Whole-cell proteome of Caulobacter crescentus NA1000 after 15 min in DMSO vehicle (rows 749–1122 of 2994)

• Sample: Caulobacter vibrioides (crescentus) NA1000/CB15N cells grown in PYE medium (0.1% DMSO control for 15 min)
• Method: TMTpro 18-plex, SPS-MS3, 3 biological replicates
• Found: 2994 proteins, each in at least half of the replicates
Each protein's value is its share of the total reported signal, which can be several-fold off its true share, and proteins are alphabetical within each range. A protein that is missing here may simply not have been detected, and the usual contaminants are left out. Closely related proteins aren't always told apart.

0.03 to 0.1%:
• Cation/multidrug efflux pump acrB4 (acrB4)
• N-acetylmuramate/N-acetylglucosamine kinase AmgK (amgK)
• Chorismate synthase (aroC)
• histidine kinase (cckA)
• Aerobic-type carbon monoxide dehydrogenase, large subunit CoxL (CCNA_00021)
• precorrin-2 dehydrogenase (CCNA_00024)
• Inner membrane protein (CCNA_00072)
• HerA helicase-related ATPase (CCNA_00088)
• Glutathione hydrolase proenzyme (CCNA_00103)
• 2-polyprenyl-6-methoxyphenol hydroxylase (CCNA_00106)
• DUF4136 domain-containing protein (CCNA_00124)
• Glutathione S-transferase (CCNA_00146)
• PDZ domain family protein (CCNA_00150)
• Polysaccharide export protein (CCNA_00168)
• Outer membrane protein (CCNA_00201)
• N-carbamoylputrescine amidase (CCNA_00212)
• Thiol:disulfide interchange protein DsbD (CCNA_00217)
• TonB-dependent receptor protein (CCNA_00224)
• pyridoxal kinase (CCNA_00256)
• C4-dicarboxylate transport protein (CCNA_00264)
• NAD(+) diphosphatase (CCNA_00267)
• Phospholipid-lipopolysaccharide ABC transporter (CCNA_00307)
• SH3 domain-containing cell surface protein (CCNA_00359)
• Zinc uptake regulation protein (CCNA_00362)
• Acyl-CoA dehydrogenase, short-chain specific (CCNA_00436)
• Chemotaxis protein methyltransferase (CCNA_00444)
• Chemotaxis receiver domain protein cheYII (CCNA_00446)
• Zn-dependent hydrolase, glyoxalase II family (CCNA_00483)
• Glycosyl transferase family protein (CCNA_00502)
• Carboxymethylenebutenolidase (CCNA_00511)
• Beta-lactamase (CCNA_00611)
• Tetratricopeptide repeat family protein (CCNA_00637)
• Type I restriction-modification system specificity subunit (CCNA_00657)
• 5-methylcytosine-specific restriction enzyme MRR (CCNA_00658)
• ATP-dependent DNA helicase (CCNA_00694)
• DUF3617 domain-containing protein (CCNA_00698)
• Cobaltochelatase subunit CobT (CCNA_00708)
• GumN superfamily protein (CCNA_00732)
• GumN superfamily protein (CCNA_00733)
• Riboflavin biosynthesis protein (CCNA_00740)
• Ferrous iron transport protein B (CCNA_00749)
• Corrinoid adenosyltransferase (CCNA_00766)
• Chemotaxis protein cheW (CCNA_00803)
• ASC-1 homology domain protein (CCNA_00804)
• Acetyl esterase (CCNA_00810)
• Outer membrane efflux protein (CCNA_00849)
• Metallo-beta-lactamase protein (CCNA_00854)
• Glutaredoxin (CCNA_00872)
• Dual-specificity RNA pseudouridine synthase RluF (CCNA_00898)
• Nodulation protein N (CCNA_00991)
• Cytochrome P450 CypX (CCNA_00995)
• Multicopper oxidase PcoA (CCNA_01015)
• Uncharacterized protein (CCNA_01026)
• alpha-L-rhamnosidase (CCNA_01029)
• ABC transporter ATP-binding protein (CCNA_01050)
• Glycosyltransferase (CCNA_01065)
• Glycosyltransferase (CCNA_01066)
• Methyltransferase (CCNA_01069)
• PAS-containing EAL phosphodiesterase (CCNA_01140)
• protein O-GlcNAc transferase (CCNA_01164)
• Chitooligosaccharide deacetylase (CCNA_01180)
• TonB-dependent receptor SucA (CCNA_01194)
• Iron-regulated outer membrane virulence protein (CCNA_01196)
• TonB-dependent receptor (CCNA_01203)
• dTDP-glucose 4,6-dehydratase (CCNA_01204)
• MobA-like NTP transferase domain protein (CCNA_01211)
• Zn-dependent hydrolase, glyoxalase II family (CCNA_01241)
• Class II aldolase and Adducin protein (CCNA_01259)
• Pyruvate dehydrogenase E1 component (CCNA_01263)
• aldehyde dehydrogenase (NAD(+)) (CCNA_01274)
• FAD-linked oxidoreductase (CCNA_01277)
• 23S rRNA Gm2251 methyltransferase (CCNA_01297)
• histidine kinase (CCNA_01352)
• Nicotinate-nucleotide--dimethylbenzimidazole phosphoribosyltransferase (CCNA_01367)
• Long-chain-fatty-acid--CoA ligase (CCNA_01382)
• Amidase family protein (CCNA_01384)
• ROS/MUCR transcriptional regulator (CCNA_01418)
• Ubiquinol-cytochrome C reductase chaperone (CCNA_01429)
• Homoserine dehydrogenase (CCNA_01447)
• Electron transport complex I subunit, NADH-ubiquinone oxidoreductase (CCNA_01453)
• Cystathionine beta-lyase (CCNA_01491)
• 3-mercaptopyruvate sulfurtransferase (CCNA_01492)
• Chaperone protein dnaK (CCNA_01543)
• NAD(FAD)-utilizing dehydrogenase (CCNA_01545)
• LacI-family transcriptional regulator (CCNA_01556)
• 2-deoxy-D-gluconate 3-dehydrogenase (CCNA_01559)
• Proline iminopeptidase (CCNA_01567)
• Glucose / sorbosone dehydrogenase (CCNA_01575)
• Gluconate 5-dehydrogenase (CCNA_01642)
• 3-hydroxyisobutyrate dehydrogenase (CCNA_01645)
• Superoxide dismutase (CCNA_01650)
• Translocation and assembly module subunit TamA (CCNA_01675)
• Autotransporter (CCNA_01676)
• Spx/MgsR-related protein (CCNA_01714)
• Short chain dehydrogenase (CCNA_01728)
• Acyl-acyl carrier protein synthetase (CCNA_01807)
• Tryptophan halogenase superfamily protein (CCNA_01831)
• ABC transporter ATP-binding protein (CCNA_01835)
• Superoxide dismutase (CCNA_01855)
• Pseudouridine synthase (CCNA_01915)
• Cysteine desulfurase (CCNA_01936)
• Zinc metalloprotease (CCNA_01955)
• Outer membrane protein (CCNA_01956)
• Methylmalonyl CoA epimerase (CCNA_02011)
• HesB protein family (CCNA_02088)
• Exodeoxyribonuclease III (CCNA_02090)
• MviM-like NAD-dependent oxidoreductase (CCNA_02094)
• Acyl-CoA dehydrogenase (CCNA_02128)
• LacI-family transcriptional regulator (CCNA_02132)
• Magnesium transporter MgtE intracellular domain-containing protein (CCNA_02138)
• Glutathione S-transferase (CCNA_02167)
• ABC-type transporter, permease component (CCNA_02172)
• ABC transporter ATP-binding protein (CCNA_02173)
• Penicillin-binding protein (CCNA_02190)
• YceI-like domain protein (CCNA_02203)
• ABM family monooxygenase (CCNA_02216)
• 5-methyltetrahydrofolate--homocysteine methyltransferase homocysteine-binding subunit (CCNA_02222)
• Thiol:disulfide interchange protein tlpA (CCNA_02293)
• 2'-deoxycytidine 5'-triphosphate deaminase (CCNA_02320)
• Lipid A biosynthesis lauroyl acyltransferase (CCNA_02333)
• DUF2987 domain-containing protein (CCNA_02338)
• Pentapeptide repeat protein (CCNA_02342)
• Membrane-bound aldehyde dehydrogenase iron-sulfur protein (CCNA_02353)
• Glucoamylase (CCNA_02365)
• SIMPL family protein (CCNA_02378)
• Uncharacterized protein (CCNA_02395)
• Ribonuclease, CafA family (CCNA_02426)
• Uncharacterized protein (CCNA_02436)
• Glutathionylspermidine synthase family (CCNA_02446)
• DUF2170 domain-containing protein (CCNA_02448)
• Nitropropane dioxygenase/trans-enoyl-CoA reductase family protein (CCNA_02457)
• Dihydroorotase (CCNA_02526)
• Glucokinase (CCNA_02549)
• S-formylglutathione hydrolase (CCNA_02600)
• LasT-family rRNA methylase (CCNA_02605)
• TetR-family transcriptional regulator (CCNA_02691)
• AtzE family amidohydrolase (CCNA_02696)
• Putative NAD(P)H nitroreductase (CCNA_02736)
• 3-ketoacyl-(Acyl-carrier-protein) reductase (CCNA_02738)
• TonB dependent receptor (CCNA_02743)
• ABC transporter ATP-binding protein (CCNA_02751)
• Aminoacyl peptidase (CCNA_02753)
• L-lysine/L-arginine carboxypeptidase (CCNA_02754)
• Acylamino-acid-releasing enzyme (CCNA_02793)
• Nickel-cobalt-cadmium resistance protein NccB (CCNA_02807)
• AcrB-family cation/multidrug efflux pump (CCNA_02809)
• Two-component response regulator (CCNA_02845)
• Oxoglutarate semialdehyde dehydrogenase (CCNA_02881)
• Peptidyl-prolyl cis-trans isomerase (CCNA_02889)
• NeuB-family N-acetylneuraminate synthase (CCNA_02961)
• nicotinate-nucleotide diphosphorylase (carboxylating) (CCNA_03009)
• Lysozyme inhibitor LprI-like N-terminal domain-containing protein (CCNA_03089)
• DUF885 domain-containing protein (CCNA_03148)
• Parvulin-like PPIase (CCNA_03163)
• Lipoprotein (CCNA_03168)
• Beta-lactamase family protein (CCNA_03183)
• Acyl-CoA dehydrogenase (CCNA_03184)
• L-serine dehydratase (CCNA_03206)
• L-methionine gamma-lyase (CCNA_03271)
• Outer membrane protein oprM (CCNA_03299)
• DUF885 domain-containing protein (CCNA_03382)
• Multidrug/protein/lipid ABC transporter family, ATP-binding and permease protein (CCNA_03383)
• ABC transporter ATP-binding protein (CCNA_03408)
• Membrane-bound lytic murein transglycosylase B (CCNA_03431)
• Peptidoglycan binding domain/FecR protein (CCNA_03435)
• TonB-dependent receptor (CCNA_03444)
• Triphenylmethane reductase (TMR)-like protein (CCNA_03480)
• Protein QmcA (CCNA_03485)
• Threonine synthase (CCNA_03510)
• Ribosomal RNA small subunit methyltransferase E (CCNA_03528)
• Multidrug resistance ABC transporter, ATP-binding and permease components (CCNA_03533)
• LemA protein (CCNA_03568)
• Ferredoxin, 2Fe-2s (CCNA_03639)
• DUF1318 domain-containing protein (CCNA_03667)
• Superoxide dismutase (CCNA_03672)
• DUF883 domain-containing protein (CCNA_03674)
• Fumarylpyruvate hydrolase (CCNA_03682)
• TIGR02300 family protein (CCNA_03705)
• Mannose-1-phosphate guanylyltransferase (CCNA_03733)
• Acyl-CoA thioesterase (CCNA_03764)
• Citrate lyase beta chain/citryl-CoA lyase subunit (CCNA_03774)
• Conserved hypothetical secreted protein (CCNA_03780)
• Short chain dehydrogenase (CCNA_03799)
• Prolyl endopeptidase family (CCNA_03801)
• Exodeoxyribonuclease III (CCNA_03821)
• Succinyl-CoA:coenzyme A transferase (CCNA_03840)
• Fructokinase (CCNA_03849)
• peptidoglycan lytic exotransglycosylase (CCNA_03856)
• Tim44-like domain protein (CCNA_03857)
• DUF3576 domain-containing protein (CCNA_03864)
• LptE superfamily protein (CCNA_03866)
• UrcA family protein (CCNA_03896)
• GT1/WbuB-like N-acetyl-L-fucosamine transferase (CCNA_03998)
• histidine kinase (cenK)
• Chemotaxis receiver domain protein cheYI (cheYI)
• Two-component response regulator chvI (chvI)
• Single domain receiver protein CleC (cleC)
• Pilus assembly protein CpaB (cpaB)
• Cytochrome c oxidase assembly protein CtaG (ctaG)
• Multifunctional fusion protein (cysC)
• 3'(2'),5'-bisphosphate nucleotidase CysQ (cysQ)
• Diguanylate receptor protein dgrA (dgrA)
• histidine kinase (divJ)
• DNA polymerase III subunit gamma/tau (dnaX)
• Deoxyuridine 5'-triphosphate nucleotidohydrolase (dut)
• Probable GTP-binding protein EngB (engB)
• Multifunctional fatty acid oxidation complex subunit alpha FadJ (fadJ)
• Fructose-1,6-bisphosphatase class 1 (fbp)
• Probable flagellum biosynthesis repressor protein FlbT (flbT)
• Methionyl-tRNA formyltransferase (fmt)
• Cell division protein FtsA (ftsA)
• Cell division protein FtsN (ftsN)
• Ferric uptake regulation protein (fur)
• Nitrogen regulatory protein P-II (glnC)
• Coproporphyrinogen-III oxidase (hemN)
• GNAT-family holdfast biogenesis protein HfsK (hfsK)
• Imidazole glycerol phosphate synthase subunit HisF (hisF)
• ATP phosphoribosyltransferase (hisG)
• Heat-inducible transcription repressor HrcA (hrcA)
• Translation initiation factor IF-1 (infA)
• Bifunctional regulator KidO (kidO)
• Probable potassium transport system protein Kup (kup)
• Tryptophan 2,3-dioxygenase (kynA)
• Diaminopimelate decarboxylase (lysA)
• TonB-dependent maltose outer membrane transporter malA (malA)
• ROS/MUCR transcriptional regulator MucR2 (mucR2)
• UDP-N-acetylglucosamine--N-acetylmuramyl-(pentapeptide) pyrophosphoryl-undecaprenol N-acetylglucosamine transferase (murG)
• DNA mismatch repair protein MutL (mutL)
• Nitrogen assimilation regulatory protein ntrX (ntrX)
• histidine kinase (ntrY)
• NADH-quinone oxidoreductase chain M (nuoM)
• Chromosome partitioning protein ParA (parA)
• GGDEF/EAL phosphodiesterase PdeA (pdeA)
• PhoH-like protein (phoH)
• Response regulator PleD (pleD)
• Ribosomal protein L11 methyltransferase (prmA)
• Peptidyl-tRNA hydrolase (pth)
• Bifunctional purine biosynthesis protein PurH (purH)
• N5-carboxyaminoimidazole ribonucleotide synthase (purK)
• Formyltetrahydrofolate deformylase (purU)
• Orotate phosphoribosyltransferase (pyrE)
• DNA repair protein RadA (radA)
• Bifunctional protein HldE (rfaE)
• dTDP-glucose 4,6-dehydratase (rfbB)
• 6,7-dimethyl-8-ribityllumazine synthase (ribH)
• Dual-specificity RNA methyltransferase RlmN (rlmN)
• Large ribosomal subunit protein uL22 (rplV)
• Large ribosomal subunit protein bL27 (rpmA)
• Large ribosomal subunit protein uL30 (rpmD)
• Large ribosomal subunit protein bL35 (rpmI)
• RNA polymerase sigma factor RpoH (rpoH)
• Small ribosomal subunit protein bS18 (rpsR)
• Ribosomal RNA small subunit methyltransferase H (rsmH)
• Holliday junction branch migration complex subunit RuvB (ruvB)
• Protein-export membrane protein SecF (secF)
• Protein translocase subunit SecY (secY)
• SsrA-binding protein (smpB)
• Adapter for ClpXP proteolysis of tmRNA-tagged proteins SspB (sspB)
• Stalk-specific protein X (stpX)
• FeS assembly protein SufD (sufD)
• Cysteine desulfurase subunit SufE (sufE)
• Thiamine-monophosphate kinase (thiL)
• Homoserine kinase (thrB)
• TolR protein (tolR)
• Triosephosphate isomerase (tpiA)
• tRNA pseudouridine synthase B (truB)
• 2-polyprenylphenol 6-hydroxylase accessory protein UbiB (ubiB)
• UvrABC system protein B (uvrB)
• UvrABC system protein C (uvrC)
• Alpha-ketoglutaric semialdehyde dehydrogenase xylA (xylA)
• Fumarylacetoacetate hydrolase family protein (xylX)
• Cell division protein ZapE (zapE)
• Zinc-finger pilus regulatory protein ZitP (zitP)

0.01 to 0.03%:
• ATP synthase epsilon chain (atpC)
• Bacterial ceramide synthase (bcerS)
• dITP/XTP pyrophosphatase (CCNA_00145)
• Zinc-finger domain protein (CCNA_00189)
• PTS system, IIA component (CCNA_00240)
• Phosphonates transport system permease protein phnE (CCNA_00368)
• Short chain dehydrogenase (CCNA_00405)
• DUF1285 domain-containing protein (CCNA_00411)
• beta-N-acetylhexosaminidase (CCNA_00456)
• PurR-family transcriptional regulator (CCNA_00609)
• NAD(FAD)-utilizing dehydrogenase (CCNA_00674)
• FeaR-family transcriptional regulator (CCNA_00750)
• Alpha-glucosidase (CCNA_00831)
• NAD(P)H dehydrogenase (quinone) (CCNA_00833)
• Zinc metalloprotease (CCNA_00921)
• Hydroxyacylglutathione hydrolase (CCNA_00971)
• DUF2336 domain-containing protein (CCNA_00997)
• Glycosyltransferase (CCNA_01104)
• 2-dehydro-3-deoxygluconokinase (CCNA_01110)
• Sulfotransferase family protein (CCNA_01156)
• chorismate mutase (CCNA_01173)
• Oxidoreductase (CCNA_01178)
• TonB-dependent receptor (CCNA_01189)
• Phosphatidylglycerophosphate synthase (CCNA_01217)
• FAD-dependent dehydrogenase (CCNA_01490)
• NrtR DNA-binding winged helix domain-containing protein (CCNA_01517)
• 4-hydroxy-2-oxoglutarate aldolase/2-dehydro-3-deoxyphosphogluconate aldolase (CCNA_01562)
• Cell elongation specific D,D-transpeptidase (CCNA_01615)
• Quinone oxidoreductase (CCNA_01640)
• Circularly permuted ATP-grasp type 2 protein (CCNA_01674)
• YicC-family protein (CCNA_01752)
• Protein-export membrane protein SecG (CCNA_01790)
• tRNA-dihydrouridine synthase (CCNA_01813)
• Oxidoreductase (CCNA_01834)
• Mg-dependent Dnase TatD (CCNA_01898)
• DNA polymerase III, delta' subunit (CCNA_01899)
• Alpha-methylacyl-CoA racemase (CCNA_01917)
• FeS assembly SUF system protein (CCNA_01935)
• NADH dehydrogenase (CCNA_01964)
• Isoprenyl transferase (CCNA_01996)
• Acetyl-coenzyme A synthetase (CCNA_02045)
• NAD/NADH-dependent eicosanoid dehydrogenase (CCNA_02095)
• Nucleoside permease nupC (CCNA_02171)
• Aminotransferase class I family protein (CCNA_02244)
• Hypoxanthine-guanine phosphoribosyltransferase (CCNA_02297)
• YdcF-like family protein (CCNA_02301)
• Histidinol-phosphatase (CCNA_02335)
• Dimeric ferredoxin-like protein (CCNA_02350)
• Lipoprotein (CCNA_02379)
• ABC membrane transporter, periplasmic component (CCNA_02405)
• Cobalt-zinc-cadmium resistance protein czcB (CCNA_02472)
• Cobalt-zinc-cadmium resistance protein czcA (CCNA_02473)
• Adenosine 5'-monophosphoramidase (CCNA_02555)
• Acyl-CoA dehydrogenase (CCNA_02563)
• Fumarylacetoacetase superfamily protein (CCNA_02614)
• DUF3052 domain-containing protein (CCNA_02657)
• Guanine deaminase (CCNA_02699)
• Choline dehydrogenase (CCNA_02725)
• Glutaminyl-peptide cyclotransferase (CCNA_02733)
• Serine acetyltransferase (CCNA_02734)
• Heavy metal translocating P-type ATPase (CCNA_02811)
• Heme chaperone-apocytochrome heme-lyase (CCNA_02848)
• TonB-dependent receptor (CCNA_02895)
• Methyl-accepting chemotaxis protein (CCNA_02940)
• 2OG-Fe(II) oxygenase-related protein (CCNA_02972)
• DUF2199 domain-containing protein (CCNA_03290)
• Beta-lactamase family protein (CCNA_03294)
• N-acyl-L-amino acid amidohydrolase (CCNA_03347)
• Pectin lyase-related protein (CCNA_03521)
• 2,5-diketo-D-gluconic acid reductase (CCNA_03541)
• DNA helicase RecQ (CCNA_03578)
• Dihydrofolate synthase/folylpolyglutamate synthase (CCNA_03655)
• DctA-YdbH superfamily protein (CCNA_03665)
• histidine kinase (CCNA_03675)
• Carbonic anhydrase (CCNA_03684)
• Glycosyltransferase family 1 protein (CCNA_03922)
• Coenzyme A biosynthesis bifunctional protein CoaBC (coaBC)
• Pilus assembly ATPase CpaF (cpaF)
• ABC transporter, ATP-binding protein cydC (cydC)
• Cell division protein DipI (dipI)
• tRNA-dihydrouridine(20/20a) synthase (dusA)
• TonB accessory protein exbD (exbD)
• Two-component response regulator FixJ (fixJ)
• Flagellin (fljL)
• Nitrogen regulatory protein P-II (glnB)
• Nitrogen regulatory protein P-II (glnK)
• Ketoacyl reductase hetN (hetN)
• Integration host factor subunit alpha (ihfA)
• LexA repressor (lexA)
• Photosensory histidine protein kinase LovK (lovK)
• UDP-2,3-diacylglucosamine pyrophosphatase LpxI (lpxI)
• ROS/MUCR transcriptional regulator MucR1 (mucR1)
• Glutamate racemase (murI)
• Glucans biosynthesis glucosyltransferase H (opgH)
• Polar flagellum positioning protein pflI (pflI)
• Phosphate-specific transport system accessory protein PhoU homolog (phoU)
• Ribosome maturation factor RimP (rimP)
• Ribosomal RNA large subunit methyltransferase E (rlmE)
• Small ribosomal subunit protein uS14 (rpsN)
• Ribosomal RNA small subunit methyltransferase A (rsmA)
• 5'-nucleotidase SurE (surE)